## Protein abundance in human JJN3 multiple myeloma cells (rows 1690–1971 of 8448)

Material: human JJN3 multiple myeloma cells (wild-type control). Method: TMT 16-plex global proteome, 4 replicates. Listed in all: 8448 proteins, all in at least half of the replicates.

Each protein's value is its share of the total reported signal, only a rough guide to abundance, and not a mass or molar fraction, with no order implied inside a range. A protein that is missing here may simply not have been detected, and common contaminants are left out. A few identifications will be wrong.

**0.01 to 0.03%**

| symbol | name |
| --- | --- |
| AAK1 | AP2-associated protein kinase 1 |
| ABR | Active breakpoint cluster region-related protein |
| ACP1 | Low molecular weight phosphotyrosine protein phosphatase |
| ACSF3 | Malonate--CoA ligase ACSF3, mitochondrial |
| ACTL6A | Actin-like protein 6A |
| AHCYL1 | S-adenosylhomocysteine hydrolase-like protein 1 |
| AIMP2 | Aminoacyl tRNA synthase complex-interacting multifunctional protein 2 |
| ALDH1B1 | Aldehyde dehydrogenase X, mitochondrial |
| ANKFY1 | Rabankyrin-5 |
| ANKZF1 | tRNA endonuclease ANKZF1 |
| ANXA11 | Annexin A11 |
| ANXA4 | Annexin A4 |
| AP2A2 | AP-2 complex subunit alpha-2 |
| APC | Adenomatous polyposis coli protein |
| APLP2 | Amyloid beta precursor like protein 2 |
| ARHGAP1 | Rho GTPase-activating protein 1 |
| ARHGAP17 | Rho GTPase-activating protein 17 |
| ARID1B | AT-rich interactive domain-containing protein 1B |
| ARID4A | AT-rich interactive domain-containing protein 4A |
| ARIH1 | E3 ubiquitin-protein ligase ARIH1 |
| ARPC2 | Actin-related protein 2/3 complex subunit 2 |
| ASNS | Asparagine synthetase [glutamine-hydrolyzing] |
| ATG2B | Autophagy-related protein 2 homolog B |
| ATOX1 | Copper transport protein ATOX1 |
| ATP2B4 | Plasma membrane calcium-transporting ATPase 4 |
| ATP6V1B2 | V-type proton ATPase subunit B, brain isoform |
| ATR | Serine/threonine-protein kinase ATR |
| BCL2L13 | Bcl-2-like protein 13 |
| BLM | RecQ-like DNA helicase BLM |
| BRCA1 | Breast cancer type 1 susceptibility protein |
| BRD2 | Bromodomain-containing protein 2 |
| BROX | BRO1 domain-containing protein BROX |
| BTF3L4 | Transcription factor BTF3 homolog 4 |
| CAPN7 | Calpain-7 |
| CBL | E3 ubiquitin-protein ligase CBL |
| CCDC86 | Coiled-coil domain-containing protein 86 |
| CD81 | CD81 antigen |
| CDC40 | Pre-mRNA-processing factor 17 |
| CDC42 | Cell division control protein 42 homolog |
| CDK2 | Cyclin-dependent kinase 2 |
| CDKAL1 | Threonylcarbamoyladenosine tRNA methylthiotransferase |
| CELF2 | CUGBP Elav-like family member 2 |
| CERT1 | Ceramide transfer protein |
| CGREF1 | Cell growth regulator with EF hand domain protein 1 |
| CHMP4A | Charged multivesicular body protein 4A |
| CIRBP | Cold-inducible RNA-binding protein |
| CKAP4 | Cytoskeleton-associated protein 4 |
| CLPTM1 | Putative lipid scramblase CLPTM1 |
| CLPTM1L | Lipid scramblase CLPTM1L |
| CNOT7 | CCR4-NOT transcription complex subunit 7 |
| COG7 | Conserved oligomeric Golgi complex subunit 7 |
| COMMD9 | COMM domain-containing protein 9 |
| COMT | Catechol O-methyltransferase |
| COPS2 | COP9 signalosome complex subunit 2 |
| COPS3 | COP9 signalosome complex subunit 3 |
| COPS4 | COP9 signalosome complex subunit 4 |
| CPSF2 | Cleavage and polyadenylation specificity factor subunit 2 |
| CRNKL1 | Crooked neck-like protein 1 |
| CWF19L2 | CWF19-like protein 2 |
| CYB5R3 | NADH-cytochrome b5 reductase 3 |
| CYFIP2 | Cytoplasmic FMR1-interacting protein 2 |
| CZIB | CXXC motif containing zinc binding protein |
| DAP | Death-associated protein 1 |
| DDX50 | ATP-dependent RNA helicase DDX50 |
| DDX54 | ATP-dependent RNA helicase DDX54 |
| DENND4C | DENN domain-containing protein 4C |
| DHX33 | ATP-dependent RNA helicase DHX33 |
| DHX8 | ATP-dependent RNA helicase DHX8 |
| DMXL1 | DmX-like protein 1 |
| DNAJC3 | DnaJ homolog subfamily C member 3 |
| DPF2 | Zinc finger protein ubi-d4 |
| DPH2 | 2-(3-amino-3-carboxypropyl)histidine synthase subunit 2 |
| DUS2 | tRNA-dihydrouridine(20) synthase [NAD(P)+]-like |
| EIF2B3 | Translation initiation factor eIF2B subunit gamma |
| ELOA | Elongin-A |
| EXOC2 | Exocyst complex component 2 |
| F11R | Junctional adhesion molecule A |
| FAF2 | FAS-associated factor 2 |
| FAM98A | Protein FAM98A |
| FANCD2 | Fanconi anemia group D2 protein |
| FDPS | Farnesyl pyrophosphate synthase |
| FHIP2A | FHF complex subunit HOOK interacting protein 2A |
| GALNT7 | N-acetylgalactosaminyltransferase 7 |
| GATD3 | Glutamine amidotransferase-like class 1 domain-containing protein 3, mitochondrial |
| GCAT | 2-amino-3-ketobutyrate coenzyme A ligase, mitochondrial |
| GNL1 | Guanine nucleotide-binding protein-like 1 |
| GPATCH4 | G patch domain-containing protein 4 |
| GPKOW | G-patch domain and KOW motifs-containing protein |
| GRB2 | Growth factor receptor-bound protein 2 |
| GRHPR | Glyoxylate reductase/hydroxypyruvate reductase |
| GSK3B | Glycogen synthase kinase-3 beta |
| GTPBP4 | GTP-binding protein 4 |
| GYG1 | Glycogenin-1 |
| HACL1 | 2-hydroxyacyl-CoA lyase 1 |
| HELZ2 | 3'-5' exoribonuclease HELZ2 |
| HEXA | Beta-hexosaminidase subunit alpha |
| HIRIP3 | HIRA-interacting protein 3 |
| HK1 | Hexokinase-1 |
| HMMR | Hyaluronan mediated motility receptor |
| HMOX2 | Heme oxygenase 2 |
| HNRNPH2 | Heterogeneous nuclear ribonucleoprotein H2 |
| ICAM1 | Intercellular adhesion molecule 1 |
| INPPL1 | Phosphatidylinositol 3,4,5-trisphosphate 5-phosphatase 2 |
| KDM5A | Lysine-specific demethylase 5A |
| KDM5C | Lysine-specific demethylase 5C |
| KIAA1217 | Sickle tail protein homolog |
| KIF14 | Kinesin-like protein KIF14 |
| KNL1 | Outer kinetochore KNL1 complex subunit KNL1 |
| KYAT3 | Kynurenine--oxoglutarate transaminase 3 |
| LAD1 | Ladinin-1 |
| LNPEP | Leucyl-cystinyl aminopeptidase |
| LSG1 | Large subunit GTPase 1 homolog |
| LUZP1 | Leucine zipper protein 1 |
| MAGED2 | Melanoma-associated antigen D2 |
| MAP2K3 | Dual specificity mitogen-activated protein kinase kinase 3 |
| MAP7D3 | MAP7 domain-containing protein 3 |
| MAPRE2 | Microtubule-associated protein RP/EB family member 2 |
| MDH1 | Malate dehydrogenase, cytoplasmic |
| ME1 | NADP-dependent malic enzyme |
| MED16 | Mediator of RNA polymerase II transcription subunit 16 |
| MED24 | Mediator of RNA polymerase II transcription subunit 24 |
| METTL16 | RNA N(6)-adenosine-methyltransferase METTL16 |
| MIF | Macrophage migration inhibitory factor |
| MIOS | GATOR2 complex protein MIOS |
| MNX1 | Motor neuron and pancreas homeobox protein 1 |
| MRPL15 | Large ribosomal subunit protein uL15m |
| MRPL50 | Large ribosomal subunit protein mL50 |
| MTA1 | Metastasis-associated protein MTA1 |
| NAA10 | N-alpha-acetyltransferase 10 |
| NAPG | Gamma-soluble NSF attachment protein |
| NARS2 | Asparaginyl-tRNA synthetase |
| NCKAP1 | Nck-associated protein 1 |
| NCOA2 | Nuclear receptor coactivator 2 |
| NCOA5 | Nuclear receptor coactivator 5 |
| NDUFA9 | NADH dehydrogenase [ubiquinone] 1 alpha subcomplex subunit 9, mitochondrial |
| NFXL1 | NF-X1-type zinc finger protein NFXL1 |
| NKTR | NK-tumor recognition protein |
| NOA1 | Nitric oxide-associated protein 1 |
| NOL10 | Nucleolar protein 10 |
| NPM3 | Nucleoplasmin-3 |
| NT5C3A | Cytosolic 5'-nucleotidase 3A |
| NUCB1 | Nucleobindin-1 |
| NUP107 | Nuclear pore complex protein Nup107 |
| OGFR | Opioid growth factor receptor |
| OSTF1 | Osteoclast-stimulating factor 1 |
| PAGE5 | P antigen family member 5 |
| PARP4 | Protein mono-ADP-ribosyltransferase PARP4 |
| PAXBP1 | PAX3- and PAX7-binding protein 1 |
| PDCD10 | Programmed cell death protein 10 |
| PDE12 | 2',5'-phosphodiesterase 12 |
| PDE3B | cGMP-inhibited 3',5'-cyclic phosphodiesterase 3B |
| PDIA5 | Protein disulfide-isomerase A5 |
| PEPD | Xaa-Pro dipeptidase |
| PES1 | Pescadillo homolog |
| PHB2 | Prohibitin-2 |
| PIGT | GPI-anchor transamidase component PIGT |
| PITPNA | Phosphatidylinositol transfer protein alpha isoform |
| PLOD3 | Multifunctional procollagen lysine hydroxylase and glycosyltransferase LH3 |
| PLRG1 | Pleiotropic regulator 1 |
| PLXNA1 | Plexin-A1 |
| POFUT1 | GDP-fucose protein O-fucosyltransferase 1 |
| POLG | DNA polymerase subunit gamma-1 |
| POLRMT | DNA-directed RNA polymerase, mitochondrial |
| PPAT | Amidophosphoribosyltransferase |
| PPIE | Peptidyl-prolyl cis-trans isomerase E |
| PPIF | Peptidyl-prolyl cis-trans isomerase F, mitochondrial |
| PPIH | Peptidyl-prolyl cis-trans isomerase H |
| PPP1R21 | Protein phosphatase 1 regulatory subunit 21 |
| PPP5C | Serine/threonine-protein phosphatase 5 |
| PPP6C | Serine/threonine-protein phosphatase 6 catalytic subunit |
| PRDX3 | Thioredoxin-dependent peroxide reductase, mitochondrial |
| PRKCB | Protein kinase C beta type |
| PRKD2 | Serine/threonine-protein kinase D2 |
| PSMA1 | Proteasome subunit alpha type-1 |
| PSMB3 | Proteasome subunit beta type-3 |
| PSME4 | Proteasome activator complex subunit 4 |
| PTGES2 | Prostaglandin E synthase 2 |
| RAB11B | Ras-related protein Rab-11B |
| RAB1A | Ras-related protein Rab-1A |
| RAB1B/RAB1C | Ras-related protein Rab-1B |
| RAB35 | Ras-related protein Rab-35 |
| RAB3GAP2 | Rab3 GTPase-activating protein non-catalytic subunit |
| RACGAP1 | Rac GTPase-activating protein 1 |
| RAD23B | UV excision repair protein RAD23 homolog B |
| RAE1 | mRNA export factor RAE1 |
| RAF1 | RAF proto-oncogene serine/threonine-protein kinase |
| RBBP7 | Histone-binding protein RBBP7 |
| RBM22 | Pre-mRNA-splicing factor RBM22 |
| RBM5 | RNA-binding protein 5 |
| RCOR3 | REST corepressor 3 |
| RECQL4 | ATP-dependent DNA helicase Q4 |
| RELCH | RAB11-binding protein RELCH |
| REPIN1 | DNA-binding protein REPIN1 |
| REXO4 | RNA exonuclease 4 |
| RICTOR | Rapamycin-insensitive companion of mTOR |
| RNH1 | Ribonuclease inhibitor |
| RNPEP | Aminopeptidase B |
| ROBO1 | Roundabout homolog 1 |
| RPAP1 | RNA polymerase II-associated protein 1 |
| RPF2 | Ribosome production factor 2 homolog |
| RPL12 | Large ribosomal subunit protein uL11 |
| RPL13 | Large ribosomal subunit protein eL13 |
| RPL15 | Large ribosomal subunit protein eL15 |
| RPL26 | Large ribosomal subunit protein uL24 |
| RPS15 | 40S ribosomal protein S15 |
| RPS5 | Small ribosomal subunit protein uS7 |
| RRP7A | Ribosomal RNA-processing protein 7 homolog A |
| RUFY3 | Protein RUFY3 |
| RUSF1 | RUS family member 1 |
| SAMD9 | Sterile alpha motif domain-containing protein 9 |
| SAMM50 | Sorting and assembly machinery component 50 homolog |
| SAR1B | Small COPII coat GTPase SAR1B |
| SDCBP | Syntenin-1 |
| SEC24D | Protein transport protein Sec24D |
| SETDB1 | Histone-lysine N-methyltransferase SETDB1 |
| SHC1 | SHC-transforming protein 1 |
| SHROOM3 | Protein Shroom3 |
| SLC25A1 | Tricarboxylate transport protein, mitochondrial |
| SLC25A5 | ADP/ATP translocase 2 |
| SLC4A1AP | Kanadaptin |
| SMARCAD1 | SWI/SNF-related matrix-associated actin-dependent regulator of chromatin subfamily A containing DEAD/H box 1 |
| SMARCD2 | SWI/SNF-related matrix-associated actin-dependent regulator of chromatin subfamily D member 2 |
| SMU1 | WD40 repeat-containing protein SMU1 |
| SNRPA1 | U2 small nuclear ribonucleoprotein A' |
| SNX3 | Sorting nexin-3 |
| SNX9 | Sorting nexin-9 |
| SORD | Sorbitol dehydrogenase |
| SPAG5 | Sperm-associated antigen 5 |
| SPART | Spartin |
| SPCS2 | Signal peptidase complex subunit 2 |
| SRP14 | Signal recognition particle 14 kDa protein |
| STK3 | Serine/threonine-protein kinase 3 |
| STT3A | Dolichyl-diphosphooligosaccharide--protein glycosyltransferase subunit STT3A |
| SUCLA2 | Succinate--CoA ligase [ADP-forming] subunit beta, mitochondrial |
| SUGT1 | Protein SGT1 homolog |
| SULF1 | Extracellular sulfatase Sulf-1 |
| SUN1 | SUN domain-containing protein 1 |
| TARS2 | Threonine--tRNA ligase, mitochondrial |
| TBC1D10B | TBC1 domain family member 10B |
| TGS1 | Trimethylguanosine synthase |
| THEMIS | Protein THEMIS |
| TIMM13 | Mitochondrial import inner membrane translocase subunit Tim13 |
| TK1 | Thymidine kinase, cytosolic |
| TMED9 | Transmembrane emp24 domain-containing protein 9 |
| TMSB4X | Thymosin beta-4 |
| TRABD | TraB domain-containing protein |
| TRAM1 | Translocating chain-associated membrane protein 1 |
| TRIP4 | Activating signal cointegrator 1 |
| TSFM | Elongation factor Ts, mitochondrial |
| TUBGCP2 | Gamma-tubulin complex component 2 |
| TUT1 | Speckle targeted PIP5K1A-regulated poly(A) polymerase |
| UBAP2 | Ubiquitin-associated protein 2 |
| UBE2I | SUMO-conjugating enzyme UBC9 |
| UBE2L6 | Ubiquitin/ISG15-conjugating enzyme E2 L6 |
| UBE2M | NEDD8-conjugating enzyme Ubc12 |
| UBFD1 | Ubiquitin domain-containing protein UBFD1 |
| UBL4A | Ubiquitin-like protein 4A |
| UBQLN2 | Ubiquilin-2 |
| UBR1 | E3 ubiquitin-protein ligase UBR1 |
| UBXN1 | UBX domain-containing protein 1 |
| UGP2 | UTP--glucose-1-phosphate uridylyltransferase |
| UHRF1 | E3 ubiquitin-protein ligase UHRF1 |
| UPF2 | Regulator of nonsense transcripts 2 |
| UQCRFS1/UQCRFS1P1 | Cytochrome b-c1 complex subunit Rieske, mitochondrial |
| USP13 | Ubiquitin carboxyl-terminal hydrolase 13 |
| USP48 | Ubiquitin carboxyl-terminal hydrolase 48 |
| UTP6 | U3 small nucleolar RNA-associated protein 6 homolog |
| VAC14 | Protein VAC14 homolog |
| VAT1 | Synaptic vesicle membrane protein VAT-1 homolog |
| VPS13A | Intermembrane lipid transfer protein VPS13A |
| VPS28 | Vacuolar protein sorting-associated protein 28 homolog |
| VPS33A | Vacuolar protein sorting-associated protein 33A |
| VPS4A | Vacuolar protein sorting-associated protein 4A |
| VPS51 | Vacuolar protein sorting-associated protein 51 homolog |
| WIZ | Protein Wiz |
| WNK1 | Serine/threonine-protein kinase WNK1 |
| YTHDF3 | YTH domain-containing family protein 3 |
| ZC3H15 | Zinc finger CCCH domain-containing protein 15 |
| ZMPSTE24 | CAAX prenyl protease 1 homolog |
| ZMYM3 | Zinc finger MYM-type protein 3 |
| ZNF148 | Zinc finger protein 148 |
| ZNF592 | Zinc finger protein 592 |